## CRC1 (Carnitine:acyl carnitine antiporter) in Candida albicans

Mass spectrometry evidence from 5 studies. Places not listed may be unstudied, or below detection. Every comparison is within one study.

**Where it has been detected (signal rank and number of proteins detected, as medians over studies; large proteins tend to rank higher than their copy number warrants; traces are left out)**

* bone marrow-derived macrophages (Mus musculus with Candida albicans)	rank 1700 of 9300 (1 study)
* cultured cells	rank 1400 of 3600 (3 studies, 1200 to 1900)

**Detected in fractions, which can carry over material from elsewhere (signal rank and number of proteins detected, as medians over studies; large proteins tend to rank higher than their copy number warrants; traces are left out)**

* cultured cells, mitochondria	rank 170 of 2000 (1 study)

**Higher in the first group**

* YNB-NAG vs YNB minimal medium [Candida albicans SC5314 cells]: 2.1x (n=4)